## Proteome of vehicle-treated immortalised mouse embryonic fibroblasts (rows 1–285 of 2565)

This is the unenriched protein content of immortalised mouse embryonic fibroblasts carrying a PER2::LUC circadian luciferase reporter, grown to confluence and treated with vehicle only. The cells served as controls in a study testing whether the purine bases guanine and adenine inhibit the c-Jun N-terminal kinases. The measurement used a small portion of each digest, so coverage is limited to the more abundant proteins.

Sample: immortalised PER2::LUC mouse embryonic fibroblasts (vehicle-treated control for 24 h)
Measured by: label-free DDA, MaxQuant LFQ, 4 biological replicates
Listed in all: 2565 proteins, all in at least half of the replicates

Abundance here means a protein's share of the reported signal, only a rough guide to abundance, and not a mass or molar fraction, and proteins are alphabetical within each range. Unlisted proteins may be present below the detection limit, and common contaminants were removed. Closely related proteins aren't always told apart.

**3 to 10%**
gene,accession,description
Actb,P60710,"Actin, cytoplasmic 1"
H2bc4/H2bc18/H2bc9/…,Q6ZWY9,Histone H2B type 1-C/E/G

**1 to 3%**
symbol,accession,protein_name
Eef1a1,P10126,Elongation factor 1-alpha 1
H2ac12/Hist1h2af/Hist1h2ap/…,Q8CGP6,Histone H2A type 1-H
H3c2/H3c1/H3-3a/…,P84228,Histone H3.2
H4c1,P62806,Histone H4
Ppia,P17742,Peptidyl-prolyl cis-trans isomerase A
Tpm1,P58771,Tropomyosin alpha-1 chain

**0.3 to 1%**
gene_name,accession,description
Ahnak,E9Q616,AHNAK nucleoprotein
Anxa2,P07356,Annexin A2
Anxa5,P48036,Annexin A5
Cfl1,P18760,Cofilin-1
Fn1,P11276,Fibronectin
Gapdh,P16858,Glyceraldehyde-3-phosphate dehydrogenase
Hmgb1,P63158,High mobility group protein B1
Hnrnpa2b1,O88569,Heterogeneous nuclear ribonucleoproteins A2/B1
Hnrnpl,Q8R081,Heterogeneous nuclear ribonucleoprotein L
Hspa5,P20029,Endoplasmic reticulum chaperone BiP
Hspa8,P63017,Heat shock cognate 71 kDa protein
Lgals1,P16045,Galectin-1
Lmna,P48678,Prelamin-A/C
Mdh2,P08249,"Malate dehydrogenase, mitochondrial"
Myh9,Q8VDD5,Myosin-9
Myl6,Q60605,Myosin light polypeptide 6
Npm1,Q61937,Nucleophosmin
Pgk1,P09411,Phosphoglycerate kinase 1
Pkm,P52480,Pyruvate kinase PKM
Rps27a,P62983,Ubiquitin-ribosomal protein eS31 fusion protein
Rps6,P62754,Small ribosomal subunit protein eS6
S100a6,P14069,Protein S100-A6
Tpm3-rs7,D3Z2H9,"Tropomyosin 3, related sequence 7"
Tpm4,Q6IRU2,Tropomyosin alpha-4 chain
Tuba1a/Tuba3a,P68369,Tubulin alpha-1A chain
Tubb4b,P68372,Tubulin beta-4B chain
Tubb5,P99024,Tubulin beta-5 chain
Vim,P20152,Vimentin
Ywhae,P62259,14-3-3 protein epsilon
Ywhaz,P63101,14-3-3 protein zeta/delta

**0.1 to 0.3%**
gene,protein_id,name
Actbl2,Q8BFZ3,Beta-actin-like protein 2
Actn1,Q7TPR4,Alpha-actinin-1
Actn4,P57780,Alpha-actinin-4
Anxa1,P10107,Annexin A1
Anxa3,O35639,Annexin A3
Arhgdia,Q99PT1,Rho GDP-dissociation inhibitor 1
Atp5f1a,Q03265,"ATP synthase F(1) complex subunit alpha, mitochondrial"
Atp5f1b,P56480,"ATP synthase F(1) complex catalytic subunit beta, mitochondrial"
Btf3,Q64152,Transcription factor BTF3
Cald1,E9QA16,Caldesmon 1
Calm3/Calm2/Calm1,P0DP28,Calmodulin-3
Calr,P14211,Calreticulin
Calu,O35887,Calumenin
Cavin1,O54724,Caveolae-associated protein 1
Cct3,P80318,T-complex protein 1 subunit gamma
Ckap4,Q8BMK4,Cytoskeleton-associated protein 4
Cnn2,Q08093,Calponin-2
Cstb,Q62426,Cystatin-B
Cyb5b,Q9CQX2,Cytochrome b5 type B
Cyb5r3,Q9DCN2,NADH-cytochrome b5 reductase 3
Ddx39a,Q8VDW0,ATP-dependent RNA helicase DDX39A
Dhx9,O70133,ATP-dependent RNA helicase A
Dnttip2,Q8R2M2,Deoxynucleotidyltransferase terminal-interacting protein 2
Dstn,Q9R0P5,Destrin
Eef1d,P57776,Elongation factor 1-delta
Eef1g,Q9D8N0,Elongation factor 1-gamma
Eef2,P58252,Elongation factor 2
Eif4a1,P60843,Eukaryotic initiation factor 4A-I
Eif4a3,Q91VC3,Eukaryotic initiation factor 4A-III
Eif5a/Eif5a2,P63242,Eukaryotic translation initiation factor 5A-1
Eno1,P17182,Alpha-enolase
Erh,P84089,Enhancer of rudimentary homolog
Fbln2,P37889,Fibulin-2
Fhl1,P97447,Four and a half LIM domains protein 1
Fkbp1a,P26883,Peptidyl-prolyl cis-trans isomerase FKBP1A
Flna,Q8BTM8,Filamin-A
Flnb,Q80X90,Filamin-B
Flnc,Q8VHX6,Filamin-C
Fscn1,Q61553,Fascin
Got2,P05202,"Aspartate aminotransferase, mitochondrial"
Gsto1,O09131,Glutathione S-transferase omega-1
H1-2,P15864,Histone H1.2
H1-4,P43274,Histone H1.4
Hint1,P70349,Adenosine 5'-monophosphoramidase HINT1
Hmgb2,P30681,High mobility group protein B2
Hnrnpk,P61979,Heterogeneous nuclear ribonucleoprotein K
Hnrnpm,Q9D0E1,Heterogeneous nuclear ribonucleoprotein M
Hnrnpu,Q8VEK3,Heterogeneous nuclear ribonucleoprotein U
Hsp90aa1,P07901,Heat shock protein HSP 90-alpha
Hsp90ab1,P11499,Heat shock protein HSP 90-beta
Hsp90b1,P08113,Endoplasmin
Hspa9,P38647,"Stress-70 protein, mitochondrial"
Hspd1,P63038,"60 kDa heat shock protein, mitochondrial"
Hspe1,Q64433,"10 kDa heat shock protein, mitochondrial"
Ldha,P06151,L-lactate dehydrogenase A chain
Marcks,P26645,Myristoylated alanine-rich C-kinase substrate
Mif,P34884,Macrophage migration inhibitory factor
Mri1,Q9CQT1,Methylthioribose-1-phosphate isomerase
Msn,P26041,Moesin
Myl12b,Q3THE2,Myosin regulatory light chain 12B
Ncl,P09405,Nucleolin
Nme2,Q01768,Nucleoside diphosphate kinase B
P4hb,P09103,Protein disulfide-isomerase
Pa2g4,P50580,Proliferation-associated protein 2G4
Pdia3,P27773,Protein disulfide-isomerase A3
Pdlim1,O70400,PDZ and LIM domain protein 1
Pfn1,P62962,Profilin-1
Pgam1,Q9DBJ1,Phosphoglycerate mutase 1
Phgdh,Q61753,D-3-phosphoglycerate dehydrogenase
Prdx2,Q61171,Peroxiredoxin-2
Prkcsh,O08795,Glucosidase 2 subunit beta
Psap,Q61207,Prosaposin
Ptms,Q9D0J8,Parathymosin
Ran,P62827,GTP-binding nuclear protein Ran
Ranbp1,P34022,Ran-specific GTPase-activating protein
Rbm3,O89086,RNA-binding protein 3
Rpl13,P47963,Large ribosomal subunit protein eL13
Rpl15,Q9CZM2,Large ribosomal subunit protein eL15
Rpl18,P35980,Large ribosomal subunit protein eL18
Rpl27,P61358,Large ribosomal subunit protein eL27
Rpl30,P62889,Large ribosomal subunit protein eL30
Rpl31,P62900,Large ribosomal subunit protein eL31
Rpl5,P47962,Large ribosomal subunit protein uL18
Rpl6,P47911,Large ribosomal subunit protein eL6
Rpl7a,P12970,Large ribosomal subunit protein eL8
Rpl8,P62918,Large ribosomal subunit protein uL2
Rplp2,P99027,Large ribosomal subunit protein P2
Rps11,P62281,Small ribosomal subunit protein uS17
Rps2,P25444,Small ribosomal subunit protein uS5
Rps20,P60867,Small ribosomal subunit protein uS10
Rps8,P62242,Small ribosomal subunit protein eS8
Rps9,Q6ZWN5,Small ribosomal subunit protein uS4
Rpsa,P14206,Small ribosomal subunit protein uS2
Serpinh1,P19324,Serpin H1
Shmt2,Q9CZN7,"Serine hydroxymethyltransferase, mitochondrial"
Slc25a3,Q8VEM8,Solute carrier family 25 member 3
Sod1,P08228,Superoxide dismutase [Cu-Zn]
Srsf3,P84104,Serine/arginine-rich splicing factor 3
Ssr4,Q62186,Translocon-associated protein subunit delta
Stip1,Q60864,Stress-induced-phosphoprotein 1
Tagln,P37804,Transgelin
Tagln2,Q9WVA4,Transgelin-2
Thbs1,P35441,Thrombospondin-1
Tmsb10,Q6ZWY8,Thymosin beta-10
Tpi1,P17751,Triosephosphate isomerase
Tpt1,P63028,Translationally-controlled tumor protein
Ube2n,P61089,Ubiquitin-conjugating enzyme E2 N
Vcl,Q64727,Vinculin
Vcp,Q01853,Transitional endoplasmic reticulum ATPase
Wdr1,O88342,WD repeat-containing protein 1
Ybx1,P62960,Y-box-binding protein 1
Ywhag,P61982,14-3-3 protein gamma
Ywhah,P68510,14-3-3 protein eta

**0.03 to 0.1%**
gene,accession,description
Aco2,Q99KI0,"Aconitate hydratase, mitochondrial"
Acta2,P62737,"Actin, aortic smooth muscle"
Aldoa,P05064,Fructose-bisphosphate aldolase A
Alyref,O08583,THO complex subunit 4
Atp5f1d,Q9D3D9,"ATP synthase F(1) complex subunit delta, mitochondrial"
Atp5po,Q9DB20,"ATP synthase peripheral stalk subunit OSCP, mitochondrial"
Banf1,O54962,Barrier-to-autointegration factor
Cap1,P40124,Adenylyl cyclase-associated protein 1
Capza1,P47753,F-actin-capping protein subunit alpha-1
Cav1,P49817,Caveolin-1
Cbx3,P23198,Chromobox protein homolog 3
Cct2,P80314,T-complex protein 1 subunit beta
Cct4,P80315,T-complex protein 1 subunit delta
Cct8,P42932,T-complex protein 1 subunit theta
Cltc,Q68FD5,Clathrin heavy chain 1
Cnn1,Q08091,Calponin-1
Cnn3,Q9DAW9,Calponin-3
Cox4i1,P19783,"Cytochrome c oxidase subunit 4 isoform 1, mitochondrial"
Cox6a1,P43024,"Cytochrome c oxidase subunit 6A1, mitochondrial"
Cs,Q9CZU6,"Citrate synthase, mitochondrial"
Csrp1,P97315,Cysteine and glycine-rich protein 1
Ddah1,Q9CWS0,"N(G),N(G)-dimethylarginine dimethylaminohydrolase 1"
Ddx39b,Q9Z1N5,Spliceosome RNA helicase Ddx39b
Dpf2,Q61103,Zinc finger protein ubi-d4
Dpysl2,O08553,Dihydropyrimidinase-related protein 2
Eef1b,O70251,Elongation factor 1-beta
Eif1ax,Q8BMJ3,"Eukaryotic translation initiation factor 1A, X-chromosomal"
Eif2s1,Q6ZWX6,Eukaryotic translation initiation factor 2 subunit 1
Eif4b,Q8BGD9,Eukaryotic translation initiation factor 4B
Eif4h,Q9WUK2,Eukaryotic translation initiation factor 4H
Elavl1,P70372,ELAV-like protein 1
Elob,P62869,Elongin-B
Epb41l2,O70318,Band 4.1-like protein 2
Esd,Q9R0P3,S-formylglutathione hydrolase
Ezr,P26040,Ezrin
Fau,P62862,Ubiquitin-like FUBI-ribosomal protein eS30 fusion protein
Fbl,P35550,rRNA 2'-O-methyltransferase fibrillarin
Fus,P56959,RNA-binding protein FUS
Ganab,Q8BHN3,Neutral alpha-glucosidase AB
Gars1,Q9CZD3,Glycine--tRNA ligase
Gdi2,Q61598,Rab GDP dissociation inhibitor beta
Gmfb,Q9CQI3,Glia maturation factor beta
Gnb1,P62874,Guanine nucleotide-binding protein G(I)/G(S)/G(T) subunit beta-1
Grn,P28798,Progranulin
Gsn,P13020,Gelsolin
Gstp1,P19157,Glutathione S-transferase P 1
Hdgf,P51859,Hepatoma-derived growth factor
Hnrnpa1,P49312,Heterogeneous nuclear ribonucleoprotein A1
Hnrnpa3,Q8BG05,Heterogeneous nuclear ribonucleoprotein A3
Hnrnpab,Q99020,Heterogeneous nuclear ribonucleoprotein A/B
Hnrnpc,Q9Z204,Heterogeneous nuclear ribonucleoproteins C1/C2
Hnrnpf,Q9Z2X1,Heterogeneous nuclear ribonucleoprotein F
Hnrnph1,O35737,Heterogeneous nuclear ribonucleoprotein H
Hspg2,Q05793,Basement membrane-specific heparan sulfate proteoglycan core protein
Iqgap1,Q9JKF1,Ras GTPase-activating-like protein IQGAP1
Lgals3,P16110,Galectin-3
Lrp1,Q91ZX7,Prolow-density lipoprotein receptor-related protein 1
Lrrfip1,Q3UZ39,Leucine-rich repeat flightless-interacting protein 1
Macf1,Q9QXZ0,"Microtubule-actin cross-linking factor 1, isoforms 1/2/3/4"
Metap2,O08663,Methionine aminopeptidase 2
Myef2,Q8C854,Myelin expression factor 2
Myh10,Q61879,Myosin-10
Nap1l1,P28656,Nucleosome assembly protein 1-like 1
Niban2,Q8R1F1,Protein Niban 2
Nono,Q99K48,Non-POU domain-containing octamer-binding protein
Nsfl1c,Q9CZ44,NSFL1 cofactor p47
Nutf2,P61971,Nuclear transport factor 2
Pabpc1,P29341,Polyadenylate-binding protein 1
Pcbp1,P60335,Poly(rC)-binding protein 1
Pdap1,Q3UHX2,28 kDa heat- and acid-stable phosphoprotein
Pebp1,P70296,Phosphatidylethanolamine-binding protein 1
Phb1,P67778,Prohibitin 1
Phb2,O35129,Prohibitin-2
Plec,Q9QXS1,Plectin
Ppib,P24369,Peptidyl-prolyl cis-trans isomerase B
Ppp1r12a,Q9DBR7,Protein phosphatase 1 regulatory subunit 12A
Prdx1,P35700,Peroxiredoxin-1
Prdx4,O08807,Peroxiredoxin-4
Prdx5,P99029,"Peroxiredoxin-5, mitochondrial"
Ptges3,Q9R0Q7,Prostaglandin E synthase 3
Rab14,Q91V41,Ras-related protein Rab-14
Rab6a,P35279,Ras-related protein Rab-6A
Rack1,P68040,Small ribosomal subunit protein RACK1
Rcc2,Q8BK67,Protein RCC2
Rhoa,Q9QUI0,Transforming protein RhoA
Rpl10/Rpl10l,Q6ZWV3,Large ribosomal subunit protein uL16
Rpl10a,P53026,Large ribosomal subunit protein uL1
Rpl12,P35979,Large ribosomal subunit protein uL11
Rpl13a,P19253,Large ribosomal subunit protein uL13
Rpl14,Q9CR57,Large ribosomal subunit protein eL14
Rpl18a,P62717,Large ribosomal subunit protein eL20
Rpl22,P67984,Large ribosomal subunit protein eL22
Rpl23a,P62751,Large ribosomal subunit protein uL23
Rpl26,P61255,Large ribosomal subunit protein uL24
Rpl27a,P14115,Large ribosomal subunit protein uL15
Rpl3,P27659,Large ribosomal subunit protein uL3
Rpl32,P62911,Large ribosomal subunit protein eL32
Rpl4,Q9D8E6,Large ribosomal subunit protein uL4
Rpl7,P14148,Large ribosomal subunit protein uL30
Rpn1,Q91YQ5,Dolichyl-diphosphooligosaccharide--protein glycosyltransferase subunit 1
Rps13,P62301,Small ribosomal subunit protein uS15
Rps14,P62264,Small ribosomal subunit protein uS11
Rps15a,P62245,Small ribosomal subunit protein uS8
Rps16,P14131,Small ribosomal subunit protein uS9
Rps17,P63276,Small ribosomal subunit protein eS17
Rps18,P62270,Small ribosomal subunit protein uS13
Rps28,P62858,Small ribosomal subunit protein eS28
Rps3,P62908,Small ribosomal subunit protein uS3
Rps3a,P97351,Small ribosomal subunit protein eS1
Rps4x,P62702,Small ribosomal subunit protein eS4
Rrbp1,Q99PL5,Ribosome-binding protein 1
S100a10,P08207,Protein S100-A10
Septin11,Q8C1B7,Septin-11
Set,Q9EQU5,Protein SET
Sfpq,Q8VIJ6,"Splicing factor, proline- and glutamine-rich"
Slc25a5,P51881,ADP/ATP translocase 2
Slc3a2,P10852,Amino acid transporter heavy chain SLC3A2
Snrpd1,P62315,Small nuclear ribonucleoprotein Sm D1
Srsf7,Q8BL97,Serine/arginine-rich splicing factor 7
Tardbp,Q921F2,TAR DNA-binding protein 43
Tcp1,P11983,T-complex protein 1 subunit alpha
Thrap3,Q569Z6,Thyroid hormone receptor-associated protein 3
Timm8a1,Q9WVA2,Mitochondrial import inner membrane translocase subunit Tim8 A
Tkt,P40142,Transketolase
Tmx3,Q8BXZ1,Protein disulfide-isomerase TMX3
Tpm3,P21107,Tropomyosin alpha-3 chain
Tuba1b,P05213,Tubulin alpha-1B chain
Uba1,Q02053,Ubiquitin-like modifier-activating enzyme 1
Ube2v1,Q9CZY3,Ubiquitin-conjugating enzyme E2 variant 1
Vdac1,Q60932,Non-selective voltage-gated ion channel VDAC1
Vdac2,Q60930,Non-selective voltage-gated ion channel VDAC2
Vdac3,Q60931,Non-selective voltage-gated ion channel VDAC3
Ywhaq,P68254,14-3-3 protein theta
Zyx,Q62523,Zyxin

Cytoskeletal and chromatin proteins lead the list: cytoplasmic actin, core histones, tropomyosins and vimentin. Fibronectin, galectin-1 and S100A6 also rank highly, as is typical of cultured fibroblasts.